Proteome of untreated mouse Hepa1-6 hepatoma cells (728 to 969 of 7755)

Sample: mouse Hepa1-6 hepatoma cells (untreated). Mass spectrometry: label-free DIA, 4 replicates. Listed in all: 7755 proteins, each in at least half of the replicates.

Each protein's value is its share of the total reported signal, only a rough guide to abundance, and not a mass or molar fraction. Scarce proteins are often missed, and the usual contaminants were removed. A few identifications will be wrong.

| gene | protein | abundance (ppm) |
| --- | --- | --- |
| Vil1 | Villin-1 | 230 |
| Ostf1 | Osteoclast-stimulating factor 1 | 230 |
| Prkar1a | cAMP-dependent protein kinase type I-alpha regulatory subunit | 230 |
| Pi4k2a | Phosphatidylinositol 4-kinase type 2-alpha | 230 |
| Arid1a | AT-rich interactive domain-containing protein 1A | 230 |
| Cyrib | CYFIP-related Rac1 interactor B | 220 |
| Snrpd2 | Small nuclear ribonucleoprotein Sm D2 | 220 |
| Pdcd6 | Programmed cell death protein 6 | 220 |
| Vps26a | Vacuolar protein sorting-associated protein 26A | 220 |
| Adrm1 | Proteasomal ubiquitin receptor ADRM1 | 220 |
| Pafah1b2 | Platelet-activating factor acetylhydrolase IB subunit alpha2 | 220 |
| Vma22 | Vacuolar ATPase assembly protein VMA22 | 220 |
| Dcaf13 | DDB1- and CUL4-associated factor 13 | 220 |
| Blmh | Bleomycin hydrolase | 220 |
| Gfpt1 | Glutamine--fructose-6-phosphate aminotransferase [isomerizing] 1 | 220 |
| Carhsp1 | Calcium-regulated heat stable protein 1 | 220 |
| Gspt1 | Eukaryotic peptide chain release factor GTP-binding subunit ERF3A | 220 |
| Dnaja3 | DnaJ homolog subfamily A member 3, mitochondrial | 220 |
| Lbr | Delta(14)-sterol reductase LBR | 220 |
| Dync1h1 | Cytoplasmic dynein 1 heavy chain 1 | 220 |
| Nop2 | 28S rRNA (cytosine-C(5))-methyltransferase | 220 |
| Atp5mk | ATP synthase F(0) complex subunit k, mitochondrial | 220 |
| Gfm2 | Ribosome-releasing factor 2, mitochondrial | 220 |
| Rabgap1 | Rab GTPase-activating protein 1 | 220 |
| Abhd4 | (Lyso)-N-acylphosphatidylethanolamine lipase | 220 |
| Psmc2 | 26S proteasome regulatory subunit 7 | 220 |
| Papss1 | Bifunctional 3'-phosphoadenosine 5'-phosphosulfate synthase 1 | 220 |
| Mrps5 | Small ribosomal subunit protein uS5m | 220 |
| Nop58 | Nucleolar protein 58 | 220 |
| Septin8 | Septin-8 | 220 |
| Acp1 | Low molecular weight phosphotyrosine protein phosphatase | 220 |
| Wars1 | Tryptophan--tRNA ligase, cytoplasmic | 220 |
| Eci1 | Enoyl-CoA delta isomerase 1, mitochondrial | 220 |
| Fasn | Fatty acid synthase | 220 |
| Lrpprc | Leucine-rich PPR motif-containing protein, mitochondrial | 220 |
| Echs1 | Enoyl-CoA hydratase, mitochondrial | 220 |
| Rbbp4 | Histone-binding protein RBBP4 | 220 |
| Eif3m | Eukaryotic translation initiation factor 3 subunit M | 220 |
| Eif3c | Eukaryotic translation initiation factor 3 subunit C | 220 |
| Ruvbl2 | RuvB-like 2 | 220 |
| Mapk3 | Mitogen-activated protein kinase 3 | 210 |
| Chmp4b | Charged multivesicular body protein 4b | 210 |
| Lonp1 | Lon protease homolog, mitochondrial | 210 |
| Eif4e | Eukaryotic translation initiation factor 4E | 210 |
| Pfdn2 | Prefoldin subunit 2 | 210 |
| Gls | Glutaminase kidney isoform, mitochondrial | 210 |
| Psmd14 | 26S proteasome non-ATPase regulatory subunit 14 | 210 |
| Snrnp200 | U5 small nuclear ribonucleoprotein 200 kDa helicase | 210 |
| Mvp | Major vault protein | 210 |
| Ola1 | Obg-like ATPase 1 | 210 |
| Fxn | Frataxin, mitochondrial | 210 |
| Dut | Deoxyuridine 5'-triphosphate nucleotidohydrolase | 210 |
| Tes | Testin | 210 |
| Dhcr7 | 7-dehydrocholesterol reductase | 210 |
| Gtf2e2 | General transcription factor IIE subunit 2 | 210 |
| Ddx18 | ATP-dependent RNA helicase DDX18 | 210 |
| Sptbn1 | Spectrin beta chain, non-erythrocytic 1 | 210 |
| Vamp8 | Vesicle-associated membrane protein 8 | 210 |
| Arhgap1 | Rho GTPase-activating protein 1 | 210 |
| Eps8l2 | Epidermal growth factor receptor kinase substrate 8-like protein 2 | 210 |
| Prkcsh | Glucosidase 2 subunit beta | 210 |
| Arl8b | ADP-ribosylation factor-like protein 8B | 210 |
| Snrpg | Small nuclear ribonucleoprotein G | 200 |
| Usp5 | Ubiquitin carboxyl-terminal hydrolase 5 | 200 |
| Ahsa1 | Activator of 90 kDa heat shock protein ATPase homolog 1 | 200 |
| Uba3 | NEDD8-activating enzyme E1 catalytic subunit | 200 |
| Sbf2 | Myotubularin-related protein 13 | 200 |
| Bub3 | Mitotic checkpoint protein BUB3 | 200 |
| Atp5f1e | ATP synthase F(1) complex subunit epsilon, mitochondrial | 200 |
| Ebp | 3-beta-hydroxysteroid-Delta(8),Delta(7)-isomerase | 200 |
| Itgb1 | Integrin beta-1 | 200 |
| Rangap1 | Ran GTPase-activating protein 1 | 200 |
| Rpl29 | Large ribosomal subunit protein eL29 | 200 |
| Csnk2a1 | Casein kinase II subunit alpha | 200 |
| Ssr3 | Translocon-associated protein subunit gamma | 200 |
| U2af1 | Splicing factor U2AF 35 kDa subunit | 200 |
| Erh | Enhancer of rudimentary homolog | 200 |
| Rab6a | Ras-related protein Rab-6A | 200 |
| Prpf4 | U4/U6 small nuclear ribonucleoprotein Prp4 | 200 |
| Ehd1 | EH domain-containing protein 1 | 200 |
| Yrdc | Threonylcarbamoyl-AMP synthase | 200 |
| Ddah1 | N(G),N(G)-dimethylarginine dimethylaminohydrolase 1 | 200 |
| Mcm5 | DNA replication licensing factor MCM5 | 200 |
| Pnp | Purine nucleoside phosphorylase | 200 |
| Psme3 | Proteasome activator complex subunit 3 | 200 |
| Gba1 | Lysosomal acid glucosylceramidase | 200 |
| Capza1 | F-actin-capping protein subunit alpha-1 | 200 |
| Ctsd | Cathepsin D | 200 |
| Nup85 | Nuclear pore complex protein Nup85 | 200 |
| Uvrag | UV radiation resistance-associated protein | 200 |
| Acp6 | Lysophosphatidic acid phosphatase type 6 | 200 |
| Anxa6 | Annexin A6 | 200 |
| Lsm3 | U6 snRNA-associated Sm-like protein LSm3 | 200 |
| Rtcb | RNA-splicing ligase RtcB homolog | 190 |
| Pdlim5 | PDZ and LIM domain protein 5 | 190 |
| Abcf1 | ATP-binding cassette sub-family F member 1 | 190 |
| Tomm34 | Mitochondrial import receptor subunit TOM34 | 190 |
| Lamp2 | Lysosome-associated membrane glycoprotein 2 | 190 |
| Cnn2 | Calponin-2 | 190 |
| Glod4 | Glyoxalase domain-containing protein 4 | 190 |
| Mtarc2 | Mitochondrial amidoxime reducing component 2 | 190 |
| Myo1c | Unconventional myosin-Ic | 190 |
| Hras | GTPase HRas | 190 |
| Itih5 | Inter-alpha-trypsin inhibitor heavy chain H5 | 190 |
| Bzw1 | eIF5-mimic protein 2 | 190 |
| Dynlrb1 | Dynein light chain roadblock-type 1 | 190 |
| Pkp4 | Plakophilin-4 | 190 |
| Commd3 | COMM domain-containing protein 3 | 190 |
| Uap1l1 | UDP-N-acetylhexosamine pyrophosphorylase-like protein 1 | 190 |
| Plk2 | Serine/threonine-protein kinase PLK2 | 190 |
| Actr1a | Alpha-centractin | 190 |
| Vps29 | Vacuolar protein sorting-associated protein 29 | 190 |
| Slc25a24 | Mitochondrial adenyl nucleotide antiporter SLC25A24 | 190 |
| Ctps1 | CTP synthase 1 | 190 |
| Sod2 | Superoxide dismutase [Mn], mitochondrial | 190 |
| Appl2 | DCC-interacting protein 13-beta | 190 |
| Cdh2 | Cadherin-2 | 190 |
| Erc1 | ELKS/Rab6-interacting/CAST family member 1 | 190 |
| Ssr1 | Translocon-associated protein subunit alpha | 190 |
| Srm | Spermidine synthase | 190 |
| Eif3j1 | Eukaryotic translation initiation factor 3 subunit J-A | 190 |
| Ube2v1 | Ubiquitin-conjugating enzyme E2 variant 1 | 190 |
| Npm3 | Nucleoplasmin-3 | 190 |
| Tomm40 | Mitochondrial import receptor subunit TOM40 homolog | 190 |
| Gdi1 | Rab GDP dissociation inhibitor alpha | 190 |
| Htatip2 | Protein HTATIP2 | 190 |
| Etfa | Electron transfer flavoprotein subunit alpha, mitochondrial | 190 |
| Elob | Elongin-B | 190 |
| Mcm6 | DNA replication licensing factor MCM6 | 190 |
| Eif3a | Eukaryotic translation initiation factor 3 subunit A | 190 |
| Mars1 | Methionine--tRNA ligase, cytoplasmic | 190 |
| Crk | Adapter molecule crk | 190 |
| Srsf5 | Serine/arginine-rich splicing factor 5 | 190 |
| Shmt1 | Serine hydroxymethyltransferase, cytosolic | 190 |
| Dctn2 | Dynactin subunit 2 | 180 |
| Dlat | Dihydrolipoyllysine-residue acetyltransferase component of pyruvate dehydrogenase complex, mitochondrial | 180 |
| Fubp1 | Far upstream element-binding protein 1 | 180 |
| Copz1 | Coatomer subunit zeta-1 | 180 |
| Hprt1 | Hypoxanthine-guanine phosphoribosyltransferase | 180 |
| Tnpo1 | Transportin-1 | 180 |
| Rps27 | Small ribosomal subunit protein eS27 | 180 |
| Txndc12 | Thioredoxin domain-containing protein 12 | 180 |
| Vill | Villin-like protein | 180 |
| Gclm | Glutamate--cysteine ligase regulatory subunit | 180 |
| Raly | RNA-binding protein Raly | 180 |
| Gsn | Gelsolin | 180 |
| Trio | Triple functional domain protein | 180 |
| Hadh | Hydroxyacyl-coenzyme A dehydrogenase, mitochondrial | 180 |
| Cyc1 | Cytochrome c1, heme protein, mitochondrial | 180 |
| Vrk1 | Serine/threonine-protein kinase VRK1 | 180 |
| Ddb1 | DNA damage-binding protein 1 | 180 |
| Degs1 | Sphingolipid delta(4)-desaturase DES1 | 180 |
| Dhx15 | ATP-dependent RNA helicase DHX15 | 180 |
| Clpp | ATP-dependent Clp protease proteolytic subunit, mitochondrial | 180 |
| Top1 | DNA topoisomerase 1 | 180 |
| Trim56 | E3 ubiquitin-protein ligase TRIM56 | 180 |
| Prpf19 | Pre-mRNA-processing factor 19 | 180 |
| Stat1 | Signal transducer and activator of transcription 1 | 180 |
| Cavin2 | Caveolae-associated protein 2 | 180 |
| Brix1 | Ribosome biogenesis protein BRX1 homolog | 180 |
| Iars1 | Isoleucine--tRNA ligase, cytoplasmic | 180 |
| Xpo1 | Exportin-1 | 180 |
| Nsun2 | RNA cytosine C(5)-methyltransferase NSUN2 | 180 |
| Crnkl1 | Crooked neck-like protein 1 | 180 |
| Nasp | Nuclear autoantigenic sperm protein | 180 |
| Dnpep | Aspartyl aminopeptidase | 180 |
| Uhrf1 | E3 ubiquitin-protein ligase UHRF1 | 180 |
| Snx1 | Sorting nexin-1 | 180 |
| Ubqln4 | Ubiquilin-4 | 180 |
| Ctnnd1 | Catenin delta-1 | 180 |
| Kdm5c | Lysine-specific demethylase 5C | 180 |
| Gnai3 | Guanine nucleotide-binding protein G(i) subunit alpha-3 | 180 |
| Eif3e | Eukaryotic translation initiation factor 3 subunit E | 180 |
| Nudc | Nuclear migration protein nudC | 180 |
| Map4k4 | Mitogen-activated protein kinase kinase kinase kinase 4 | 180 |
| Eif3k | Eukaryotic translation initiation factor 3 subunit K | 180 |
| Tln1 | Talin-1 | 180 |
| Atp5pb | ATP synthase peripheral stalk subunit b, mitochondrial | 180 |
| Ubqln1 | Ubiquilin-1 | 180 |
| Ak3 | GTP:AMP phosphotransferase AK3, mitochondrial | 180 |
| Plin3 | Perilipin-3 | 180 |
| Tra2a | Transformer-2 protein homolog alpha | 180 |
| Utp18 | U3 small nucleolar RNA-associated protein 18 homolog | 180 |
| Pea15 | Astrocytic phosphoprotein PEA-15 | 180 |
| Nt5c | 5'(3')-deoxyribonucleotidase, cytosolic type | 180 |
| Lman1 | Protein ERGIC-53 | 180 |
| Mkrn2 | E3 ubiquitin-protein ligase makorin-2 | 180 |
| Gla | Alpha-galactosidase A | 180 |
| Eef1e1 | Eukaryotic translation elongation factor 1 epsilon-1 | 180 |
| Ttc38 | Tetratricopeptide repeat protein 38 | 180 |
| Tra2b | Transformer-2 protein homolog beta | 180 |
| Scfd1 | Sec1 family domain-containing protein 1 | 180 |
| Aimp2 | Aminoacyl tRNA synthase complex-interacting multifunctional protein 2 | 180 |
| Skp1 | S-phase kinase-associated protein 1 | 180 |
| Heatr3 | HEAT repeat-containing protein 3 | 180 |
| Suclg2 | Succinate--CoA ligase [GDP-forming] subunit beta, mitochondrial | 180 |
| Gsr | Glutathione reductase, mitochondrial | 180 |
| Usp47 | Ubiquitin carboxyl-terminal hydrolase 47 | 180 |
| Rem2 | GTP-binding protein REM 2 | 180 |
| Atp6v1e1 | V-type proton ATPase subunit E 1 | 180 |
| Prps2 | Ribose-phosphate pyrophosphokinase 2 | 170 |
| Ipo5 | Importin-5 | 170 |
| Oxct1 | Succinyl-CoA:3-ketoacid coenzyme A transferase 1, mitochondrial | 170 |
| Sh3kbp1 | SH3 domain-containing kinase-binding protein 1 | 170 |
| Slfn9 | Schlafen family member 9 | 170 |
| Cmtr1 | Cap-specific mRNA (nucleoside-2'-O-)-methyltransferase 1 | 170 |
| Gnai2 | Guanine nucleotide-binding protein G(i) subunit alpha-2 | 170 |
| Aldh3a2 | Aldehyde dehydrogenase family 3 member A2 | 170 |
| Msh6 | DNA mismatch repair protein Msh6 | 170 |
| Ddx51 | ATP-dependent RNA helicase DDX51 | 170 |
| Tcea1 | Transcription elongation factor A protein 1 | 170 |
| Aars1 | Alanine--tRNA ligase, cytoplasmic | 170 |
| Eif3l | Eukaryotic translation initiation factor 3 subunit L | 170 |
| Lyn | Tyrosine-protein kinase Lyn | 170 |
| Gss | Glutathione synthetase | 170 |
| Pycr2 | Pyrroline-5-carboxylate reductase 2 | 170 |
| Bpnt1 | 3'(2'),5'-bisphosphate nucleotidase 1 | 170 |
| Ralgapb | Ral GTPase-activating protein subunit beta | 170 |
| Jpt2 | Jupiter microtubule associated homolog 2 | 170 |
| Pdha1 | Pyruvate dehydrogenase E1 component subunit alpha, somatic form, mitochondrial | 170 |
| Cdc42 | Cell division control protein 42 homolog | 170 |
| Actl6a | Actin-like protein 6A | 170 |
| Pard6b | Partitioning defective 6 homolog beta | 170 |
| Mrfap1 | MORF4 family-associated protein 1 | 170 |
| Tmed5 | Transmembrane emp24 domain-containing protein 5 | 170 |
| Sf1 | Splicing factor 1 | 170 |
| Prdx5 | Peroxiredoxin-5, mitochondrial | 170 |
| Mink1 | Misshapen-like kinase 1 | 170 |
| Eif3h | Eukaryotic translation initiation factor 3 subunit H | 170 |
| Xpo5 | Exportin-5 | 170 |
| Khdrbs1 | KH domain-containing, RNA-binding, signal transduction-associated protein 1 | 170 |
| Farsb | Phenylalanine--tRNA ligase beta subunit | 170 |
| Itgb4 | Integrin beta-4 | 170 |
| Nt5c3b | 7-methylguanosine phosphate-specific 5'-nucleotidase | 170 |
| Znf668 | Zinc finger protein 668 | 170 |
| Sord | Sorbitol dehydrogenase | 170 |
| Snrpf | Small nuclear ribonucleoprotein F | 170 |
| Nipsnap1 | Protein NipSnap homolog 1 | 170 |
| Hk2 | Hexokinase-2 | 170 |
| Mthfd1 | C-1-tetrahydrofolate synthase, cytoplasmic | 170 |
| Eif3i | Eukaryotic translation initiation factor 3 subunit I | 170 |
| Vps52 | Vacuolar protein sorting-associated protein 52 homolog | 170 |